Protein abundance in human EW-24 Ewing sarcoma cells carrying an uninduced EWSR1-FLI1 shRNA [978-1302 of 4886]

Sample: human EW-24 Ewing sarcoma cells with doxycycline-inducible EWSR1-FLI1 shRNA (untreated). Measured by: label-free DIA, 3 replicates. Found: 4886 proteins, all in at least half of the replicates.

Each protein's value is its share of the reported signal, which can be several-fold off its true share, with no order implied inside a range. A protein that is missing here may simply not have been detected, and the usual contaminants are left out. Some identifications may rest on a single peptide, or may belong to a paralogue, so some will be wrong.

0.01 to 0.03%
  ABCD3 ATP-binding cassette sub-family D member 3 [P28288]
  ABHD6 Monoacylglycerol lipase ABHD6 [Q9BV23]
  ACADM Medium-chain specific acyl-CoA dehydrogenase, mitochondrial [P11310]
  ACADVL Very long-chain specific acyl-CoA dehydrogenase, mitochondrial [P49748]
  ACBD3 Golgi resident protein GCP60 [Q9H3P7]
  ACTL6A Actin-like protein 6A [O96019]
  ACTR1A Alpha-centractin [P61163]
  ADK Adenosine kinase [P55263]
  ADSL Adenylosuccinate lyase [P30566]
  AFDN Afadin [P55196]
  AFG3L2 Mitochondrial inner membrane m-AAA protease component AFG3L2 [Q9Y4W6]
  AGK Acylglycerol kinase, mitochondrial [Q53H12]
  AGL Glycogen debranching enzyme [P35573]
  AK5 Adenylate kinase isoenzyme 5 [Q9Y6K8]
  AKAP12 A-kinase anchor protein 12 [Q02952]
  AKR1B1 Aldo-keto reductase family 1 member B1 [P15121]
  ALCAM CD166 antigen [Q13740]
  ALDH16A1 Aldehyde dehydrogenase family 16 member A1 [Q8IZ83]
  ALDH2 Aldehyde dehydrogenase, mitochondrial [P05091]
  ALDH3A2 Aldehyde dehydrogenase family 3 member A2 [P51648]
  AMPD2 AMP deaminase 2 [Q01433]
  ANKLE2 Ankyrin repeat and LEM domain-containing protein 2 [Q86XL3]
  ANXA7 Annexin A7 [P20073]
  AP1B1 AP-1 complex subunit beta-1 [Q10567]
  AP1G1 AP-1 complex subunit gamma-1 [O43747]
  AP3B1 AP-3 complex subunit beta-1 [O00203]
  APAF1 Apoptotic protease-activating factor 1 [O14727]
  APOE Apolipoprotein E [P02649]
  AQR RNA helicase aquarius [O60306]
  ARF5 ADP-ribosylation factor 5 [P84085]
  ARHGAP1 Rho GTPase-activating protein 1 [Q07960]
  ARHGEF2 Rho guanine nucleotide exchange factor 2 [Q92974]
  ARPC3 Actin-related protein 2/3 complex subunit 3 [O15145]
  ASAP2 Arf-GAP with SH3 domain, ANK repeat and PH domain-containing protein 2 [O43150]
  ASNS Asparagine synthetase [glutamine-hydrolyzing] [P08243]
  ATAD3A ATPase family AAA domain-containing protein 3A [Q9NVI7]
  ATP5MG ATP synthase F(0) complex subunit g, mitochondrial [O75964]
  ATP5PB ATP synthase peripheral stalk subunit b, mitochondrial [P24539]
  BARD1 BRCA1-associated RING domain protein 1 [Q99728]
  BAZ2A Bromodomain adjacent to zinc finger domain protein 2A [Q9UIF9]
  BCAP31 B-cell receptor-associated protein 31 [P51572]
  BLOC1S6 Biogenesis of lysosome-related organelles complex 1 subunit 6 [Q9UL45]
  BOD1L1 Biorientation of chromosomes in cell division protein 1-like 1 [Q8NFC6]
  BRIX1 Ribosome biogenesis protein BRX1 homolog [Q8TDN6]
  BZW1 eIF5-mimic protein 2 [Q7L1Q6]
  CAPN2 Calpain-2 catalytic subunit [P17655]
  CBX1 Chromobox protein homolog 1 [P83916]
  CBX3 Chromobox protein homolog 3 [Q13185]
  CHERP Calcium homeostasis endoplasmic reticulum protein [Q8IWX8]
  CLUH Clustered mitochondria protein homolog [O75153]
  CNN2 Calponin-2 [Q99439]
  COL15A1 Collagen alpha-1(XV) chain [P39059]
  COL2A1 Collagen alpha-1(II) chain [P02458]
  COPE Coatomer subunit epsilon [O14579]
  COPS2 COP9 signalosome complex subunit 2 [P61201]
  COPS3 COP9 signalosome complex subunit 3 [Q9UNS2]
  COPS4 COP9 signalosome complex subunit 4 [Q9BT78]
  COPS8 COP9 signalosome complex subunit 8 [Q99627]
  COPZ1 Coatomer subunit zeta-1 [P61923]
  CORO1B Coronin-1B [Q9BR76]
  CPNE3 Copine-3 [O75131]
  CPSF1 Cleavage and polyadenylation specificity factor subunit 1 [Q10570]
  CPVL Probable serine carboxypeptidase CPVL [Q9H3G5]
  CRKL Crk-like protein [P46109]
  CSK Tyrosine-protein kinase CSK [P41240]
  CSNK2A2 Casein kinase II subunit alpha' [P19784]
  CSTF3 Cleavage stimulation factor subunit 3 [Q12996]
  CTTN Src substrate cortactin [Q14247]
  CUL1 Cullin-1 [Q13616]
  CYC1 Cytochrome c1, heme protein, mitochondrial [P08574]
  CYCS Cytochrome c [P99999]
  CYFIP1 Cytoplasmic FMR1-interacting protein 1 [Q7L576]
  DAD1 Dolichyl-diphosphooligosaccharide--protein glycosyltransferase subunit DAD1 [P61803]
  DAZAP1 DAZ-associated protein 1 [Q96EP5]
  DBNL Drebrin-like protein [Q9UJU6]
  DECR1 2,4-dienoyl-CoA reductase [(3E)-enoyl-CoA-producing], mitochondrial [Q16698]
  DEK Protein DEK [P35659]
  DIABLO Diablo IAP-binding mitochondrial protein [Q9NR28]
  DKC1 H/ACA ribonucleoprotein complex subunit DKC1 [O60832]
  DNAAF5 Dynein axonemal assembly factor 5 [Q86Y56]
  DNAJA2 DnaJ homolog subfamily A member 2 [O60884]
  DNAJB11 DnaJ homolog subfamily B member 11 [Q9UBS4]
  DNAJB4 DnaJ homolog subfamily B member 4 [Q9UDY4]
  DNMT1 DNA (cytosine-5)-methyltransferase 1 [P26358]
  DOHH Deoxyhypusine hydroxylase [Q9BU89]
  DPP3 Dipeptidyl peptidase 3 [Q9NY33]
  DSP Desmoplakin [P15924]
  DST Dystonin [Q03001]
  DYNC1LI1 Cytoplasmic dynein 1 light intermediate chain 1 [Q9Y6G9]
  EBNA1BP2 Probable rRNA-processing protein EBP2 [Q99848]
  ECH1 Delta(3,5)-Delta(2,4)-dienoyl-CoA isomerase, mitochondrial [Q13011]
  EIF2B1 Translation initiation factor eIF2B subunit alpha [Q14232]
  EIF2B5 Translation initiation factor eIF2B subunit epsilon [Q13144]
  EIF2S3 Eukaryotic translation initiation factor 2 subunit 3 [P41091]
  EIF5 Eukaryotic translation initiation factor 5 [P55010]
  EMC1 ER membrane protein complex subunit 1 [Q8N766]
  ERP44 Endoplasmic reticulum resident protein 44 [Q9BS26]
  FAF2 FAS-associated factor 2 [Q96CS3]
  FAM98B Protein FAM98B [Q52LJ0]
  FARSA Phenylalanine--tRNA ligase alpha subunit [Q9Y285]
  FBLL1 RNA 2'-O-methyltransferase FBLL1 [A6NHQ2]
  FBXO38 F-box only protein 38 [Q6PIJ6]
  FECH Ferrochelatase, mitochondrial [P22830]
  FKBP3 Peptidyl-prolyl cis-trans isomerase FKBP3 [Q00688]
  FTSJ3 pre-rRNA 2'-O-ribose RNA methyltransferase FTSJ3 [Q8IY81]
  GAA Lysosomal alpha-glucosidase [P10253]
  GATAD2B Transcriptional repressor p66-beta [Q8WXI9]
  GGH Gamma-glutamyl hydrolase [Q92820]
  GLOD4 Glyoxalase domain-containing protein 4 [Q9HC38]
  GLS Glutaminase kidney isoform, mitochondrial [O94925]
  GNA13 Guanine nucleotide-binding protein subunit alpha-13 [Q14344]
  GNAI3 Guanine nucleotide-binding protein G(i) subunit alpha-3 [P08754]
  GNB2 Guanine nucleotide-binding protein G(I)/G(S)/G(T) subunit beta-2 [P62879]
  GNL3 Guanine nucleotide-binding protein-like 3 [Q9BVP2]
  GOT1 Aspartate aminotransferase, cytoplasmic [P17174]
  GPD2 Glycerol-3-phosphate dehydrogenase, mitochondrial [P43304]
  GRWD1 Glutamate-rich WD repeat-containing protein 1 [Q9BQ67]
  GSTM2 Glutathione S-transferase Mu 2 [P28161]
  HACD3 Very-long-chain (3R)-3-hydroxyacyl-CoA dehydratase 3 [Q9P035]
  HADH Hydroxyacyl-coenzyme A dehydrogenase, mitochondrial [Q16836]
  HAT1 Histone acetyltransferase type B catalytic subunit [O14929]
  HEATR1 HEAT repeat-containing protein 1 [Q9H583]
  HK2 Hexokinase-2 [P52789]
  HMGA1 High mobility group protein HMG-I/HMG-Y [P17096]
  HMGA2 High mobility group protein HMGI-C [P52926]
  HMGN1 Non-histone chromosomal protein HMG-14 [P05114]
  HNRNPH2 Heterogeneous nuclear ribonucleoprotein H2 [P55795]
  HOXC10 Homeobox protein Hox-C10 [Q9NYD6]
  HSD17B12 Very-long-chain 3-oxoacyl-CoA reductase [Q53GQ0]
  HSPA2 Heat shock-related 70 kDa protein 2 [P54652]
  IDE Insulin-degrading enzyme [P14735]
  IGF2BP2 Insulin-like growth factor 2 mRNA-binding protein 2 [Q9Y6M1]
  IKBIP Inhibitor of nuclear factor kappa-B kinase-interacting protein [Q70UQ0]
  IQGAP2 Ras GTPase-activating-like protein IQGAP2 [Q13576]
  ITPA Inosine triphosphate pyrophosphatase [Q9BY32]
  JUP Junction plakoglobin [P14923]
  KANK2 KN motif and ankyrin repeat domain-containing protein 2 [Q63ZY3]
  KATNAL2 Katanin p60 ATPase-containing subunit A-like 2 [Q8IYT4]
  KDM1A Lysine-specific histone demethylase 1A [O60341]
  KLC1 Kinesin light chain 1 [Q07866]
  KLHL7 Kelch-like protein 7 [Q8IXQ5]
  KPNA3 Importin subunit alpha-4 [O00505]
  KPNA6 Importin subunit alpha-7 [O60684]
  LAMB1 Laminin subunit beta-1 [P07942]
  LANCL1 Glutathione S-transferase LANCL1 [O43813]
  LETM1 Mitochondrial proton/calcium exchanger protein [O95202]
  LMAN2 Vesicular integral-membrane protein VIP36 [Q12907]
  LPCAT1 Lysophosphatidylcholine acyltransferase 1 [Q8NF37]
  LRRC40 Leucine-rich repeat-containing protein 40 [Q9H9A6]
  LSM14B Protein LSM14 homolog B [Q9BX40]
  LSS Lanosterol synthase [P48449]
  LUC7L3 Luc7-like protein 3 [O95232]
  LYPLA2 Acyl-protein thioesterase 2 [O95372]
  MACROH2A2 Core histone macro-H2A.2 [Q9P0M6]
  MAPK1 Mitogen-activated protein kinase 1 [P28482]
  MAVS Mitochondrial antiviral-signaling protein [Q7Z434]
  MCTS1 Malignant T-cell-amplified sequence 1 [Q9ULC4]
  MEMO1 Protein MEMO1 [Q9Y316]
  MRTO4 mRNA turnover protein 4 homolog [Q9UKD2]
  MTAP S-methyl-5'-thioadenosine phosphorylase [Q13126]
  MTOR Serine/threonine-protein kinase mTOR [P42345]
  MYEF2 Myelin expression factor 2 [Q9P2K5]
  MYG1 MYG1 exonuclease [Q9HB07]
  MYOM2 Myomesin-2 [P54296]
  MZT1 Mitotic-spindle organizing protein 1 [Q08AG7]
  NAA25 N-alpha-acetyltransferase 25, NatB auxiliary subunit [Q14CX7]
  NACA2 Nascent polypeptide-associated complex subunit alpha-2 [Q9H009]
  NAE1 NEDD8-activating enzyme E1 regulatory subunit [Q13564]
  NAGK N-acetyl-D-glucosamine kinase [Q9UJ70]
  NAP1L4 Nucleosome assembly protein 1-like 4 [Q99733]
  NAPA Alpha-soluble NSF attachment protein [P54920]
  NCF2 Neutrophil cytosol factor 2 [P19878]
  NCKAP1 Nck-associated protein 1 [Q9Y2A7]
  NCOA5 Nuclear receptor coactivator 5 [Q9HCD5]
  NDUFA9 NADH dehydrogenase [ubiquinone] 1 alpha subcomplex subunit 9, mitochondrial [Q16795]
  NDUFV1 NADH dehydrogenase [ubiquinone] flavoprotein 1, mitochondrial [P49821]
  NEDD4L E3 ubiquitin-protein ligase NEDD4-like [Q96PU5]
  NIBAN2 Protein Niban 2 [Q96TA1]
  NIPSNAP1 Protein NipSnap homolog 1 [Q9BPW8]
  NLE1 Notchless protein homolog 1 [Q9NVX2]
  NLN Neurolysin, mitochondrial [Q9BYT8]
  NME2 Nucleoside diphosphate kinase B [P22392]
  NUB1 NEDD8 ultimate buster 1 [Q9Y5A7]
  NUDCD1 NudC domain-containing protein 1 [Q96RS6]
  NUP107 Nuclear pore complex protein Nup107 [P57740]
  NUP50 Nuclear pore complex protein Nup50 [Q9UKX7]
  NUP98 Nuclear pore complex protein Nup98-Nup96 [P52948]
  NUSAP1 Nucleolar and spindle-associated protein 1 [Q9BXS6]
  OGDH 2-oxoglutarate dehydrogenase complex component E1 [Q02218]
  OGT UDP-N-acetylglucosamine--peptide N-acetylglucosaminyltransferase 110 kDa subunit [O15294]
  OTUD4 OTU domain-containing protein 4 [Q01804]
  OXSR1 Serine/threonine-protein kinase OSR1 [O95747]
  P4HA1 Prolyl 4-hydroxylase subunit alpha-1 [P13674]
  PABPN1 Polyadenylate-binding protein 2 [Q86U42]
  PAFAH1B2 Platelet-activating factor acetylhydrolase IB subunit alpha2 [P68402]
  PARP9 Protein mono-ADP-ribosyltransferase PARP9 [Q8IXQ6]
  PCBP3 Poly(rC)-binding protein 3 [P57721]
  PDAP1 28 kDa heat- and acid-stable phosphoprotein [Q13442]
  PDCD11 Protein RRP5 homolog [Q14690]
  PDCD6 Programmed cell death protein 6 [O75340]
  PDS5B Sister chromatid cohesion protein PDS5 homolog B [Q9NTI5]
  PDXK Pyridoxal kinase [O00764]
  PELP1 Proline-, glutamic acid- and leucine-rich protein 1 [Q8IZL8]
  PHYHD1 Phytanoyl-CoA dioxygenase domain-containing protein 1 [Q5SRE7]
  PITPNB Phosphatidylinositol transfer protein beta isoform [P48739]
  PKP4 Plakophilin-4 [Q99569]
  PLAA Phospholipase A-2-activating protein [Q9Y263]
  PLXND1 Plexin-D1 [Q9Y4D7]
  PNN Pinin [Q9H307]
  POLR2A DNA-directed RNA polymerase II subunit RPB1 [P24928]
  PPP1CC Serine/threonine-protein phosphatase PP1-gamma catalytic subunit [P36873]
  PPP2R2A Serine/threonine-protein phosphatase 2A 55 kDa regulatory subunit B alpha isoform [P63151]
  PPP5C Serine/threonine-protein phosphatase 5 [P53041]
  PPT1 Palmitoyl-protein thioesterase 1 [P50897]
  PRDX4 Peroxiredoxin-4 [Q13162]
  PRDX5 Peroxiredoxin-5, mitochondrial [P30044]
  PREP Prolyl endopeptidase [P48147]
  PRKAR1A cAMP-dependent protein kinase type I-alpha regulatory subunit [P10644]
  PRKAR2A cAMP-dependent protein kinase type II-alpha regulatory subunit [P13861]
  PRPF3 U4/U6 small nuclear ribonucleoprotein Prp3 [O43395]
  PRPF4 U4/U6 small nuclear ribonucleoprotein Prp4 [O43172]
  PRRC2A Protein PRRC2A [P48634]
  PSMB7 Proteasome subunit beta type-7 [Q99436]
  PSMD14 26S proteasome non-ATPase regulatory subunit 14 [O00487]
  PSMD7 26S proteasome non-ATPase regulatory subunit 7 [P51665]
  PSPH Phosphoserine phosphatase [P78330]
  PTK7 Inactive tyrosine-protein kinase 7 [Q13308]
  PTMS Parathymosin [P20962]
  PTPN1 Tyrosine-protein phosphatase non-receptor type 1 [P18031]
  PWP1 Periodic tryptophan protein 1 homolog [Q13610]
  PYCR3 Pyrroline-5-carboxylate reductase 3 [Q53H96]
  RAB10 Ras-related protein Rab-10 [P61026]
  RAB14 Ras-related protein Rab-14 [P61106]
  RAB2A Ras-related protein Rab-2A [P61019]
  RALGPS2 Ras-specific guanine nucleotide-releasing factor RalGPS2 [Q86X27]
  RANBP2 E3 SUMO-protein ligase RanBP2 [P49792]
  RBBP7 Histone-binding protein RBBP7 [Q16576]
  RCN3 Reticulocalbin-3 [Q96D15]
  RIC8A Chaperone Ric-8A [Q9NPQ8]
  RNMT mRNA cap guanine-N(7) methyltransferase [O43148]
  RP2 Protein XRP2 [O75695]
  RPA2 Replication protein A 32 kDa subunit [P15927]
  RPL34 Large ribosomal subunit protein eL34 [P49207]
  RPLP2 Large ribosomal subunit protein P2 [P05387]
  SARNP SAP domain-containing ribonucleoprotein [P82979]
  SCRN1 Secernin-1 [Q12765]
  SDCBP Syntenin-1 [O00560]
  SEC13 Protein SEC13 homolog [P55735]
  SEC23A Protein transport protein Sec23A [Q15436]
  SEC23B Protein transport protein Sec23B [Q15437]
  SEC23IP SEC23-interacting protein [Q9Y6Y8]
  SEC61B Protein transport protein Sec61 subunit beta [P60468]
  SEC61G Protein transport protein Sec61 subunit gamma [P60059]
  SEC63 Translocation protein SEC63 homolog [Q9UGP8]
  SEL1L Protein sel-1 homolog 1 [Q9UBV2]
  SF3B4 Splicing factor 3B subunit 4 [Q15427]
  SH3PXD2B SH3 and PX domain-containing protein 2B [A1X283]
  SHC1 SHC-transforming protein 1 [P29353]
  SKIC2 Superkiller complex protein 2 [Q15477]
  SLC25A24 Mitochondrial adenyl nucleotide antiporter SLC25A24 [Q6NUK1]
  SLC26A6 Solute carrier family 26 member 6 [Q9BXS9]
  SMAP Small acidic protein [O00193]
  SMARCC1 SWI/SNF complex subunit SMARCC1 [Q92922]
  SMARCC2 SWI/SNF complex subunit SMARCC2 [Q8TAQ2]
  SMARCD1 SWI/SNF-related matrix-associated actin-dependent regulator of chromatin subfamily D member 1 [Q96GM5]
  SMU1 WD40 repeat-containing protein SMU1 [Q2TAY7]
  SNX18 Sorting nexin-18 [Q96RF0]
  SNX5 Sorting nexin-5 [Q9Y5X3]
  SON Protein SON [P18583]
  SPART Spartin [Q8N0X7]
  SRA1 Steroid receptor RNA activator 1 [Q9HD15]
  SRCAP Helicase SRCAP [Q6ZRS2]
  SRRM1 Serine/arginine repetitive matrix protein 1 [Q8IYB3]
  SRSF6 Serine/arginine-rich splicing factor 6 [Q13247]
  SSR4 Translocon-associated protein subunit delta [P51571]
  STAT1 Signal transducer and activator of transcription 1-alpha/beta [P42224]
  SUCLG1 Succinate--CoA ligase [ADP/GDP-forming] subunit alpha, mitochondrial [P53597]
  SYPL1 Synaptophysin-like protein 1 [Q16563]
  TBCB Tubulin-folding cofactor B [Q99426]
  TBRG4 FAST kinase domain-containing protein 4 [Q969Z0]
  TCEA1 Transcription elongation factor A protein 1 [P23193]
  THOC2 THO complex subunit 2 [Q8NI27]
  THOP1 Thimet oligopeptidase [P52888]
  TIMM44 Mitochondrial import inner membrane translocase subunit TIM44 [O43615]
  TJP2 Tight junction protein 2 [Q9UDY2]
  TMED10 Transmembrane emp24 domain-containing protein 10 [P49755]
  TMX1 Thioredoxin-related transmembrane protein 1 [Q9H3N1]
  TNKS1BP1 182 kDa tankyrase-1-binding protein [Q9C0C2]
  TOMM34 Mitochondrial import receptor subunit TOM34 [Q15785]
  TOMM70 Mitochondrial import receptor subunit TOM70 [O94826]
  TPD52L2 Tumor protein D54 [O43399]
  TPM4 Tropomyosin alpha-4 chain [P67936]
  TSNAX Translin-associated protein X [Q99598]
  TSR1 Pre-rRNA-processing protein TSR1 homolog [Q2NL82]
  TUBGCP3 Gamma-tubulin complex component 3 [Q96CW5]
  TWF2 Twinfilin-2 [Q6IBS0]
  UBA6 Ubiquitin-like modifier-activating enzyme 6 [A0AVT1]
  UBE2O (E3-independent) E2 ubiquitin-conjugating enzyme [Q9C0C9]
  UBE3A Ubiquitin-protein ligase E3A [Q05086]
  UBR1 E3 ubiquitin-protein ligase UBR1 [Q8IWV7]
  UBXN1 UBX domain-containing protein 1 [Q04323]
  UFD1 Ubiquitin recognition factor in ER-associated degradation protein 1 [Q92890]
  UFL1 E3 UFM1-protein ligase 1 [O94874]
  UGP2 UTP--glucose-1-phosphate uridylyltransferase [Q16851]
  UMPS Uridine 5'-monophosphate synthase [P11172]
  UNC45A Protein unc-45 homolog A [Q9H3U1]
  UROD Uroporphyrinogen decarboxylase [P06132]
  USP11 Ubiquitin carboxyl-terminal hydrolase 11 [P51784]
  USP15 Ubiquitin carboxyl-terminal hydrolase 15 [Q9Y4E8]
  USP39 Ubiquitin carboxyl-terminal hydrolase 39 [Q53GS9]
  UTS2 Urotensin-2 [O95399]
  VAPB Vesicle-associated membrane protein-associated protein B/C [O95292]
  VASP Vasodilator-stimulated phosphoprotein [P50552]
  VILL Villin-like protein [O15195]
  VPS26A Vacuolar protein sorting-associated protein 26A [O75436]
  WDR70 WD repeat-containing protein 70 [Q9NW82]
  WDR77 Methylosome protein WDR77 [Q9BQA1]
  WTAP Pre-mRNA-splicing regulator WTAP [Q15007]
  YBX3 Y-box-binding protein 3 [P16989]
  YES1 Tyrosine-protein kinase Yes [P07947]
  ZC3HAV1 Zinc finger CCCH-type antiviral protein 1 [Q7Z2W4]
  ZFR Zinc finger RNA-binding protein [Q96KR1]
  ZNF207 BUB3-interacting and GLEBS motif-containing protein ZNF207 [O43670]
  ZNF532 Zinc finger protein 532 [Q9HCE3]
  ZNF638 Zinc finger protein 638 [Q14966]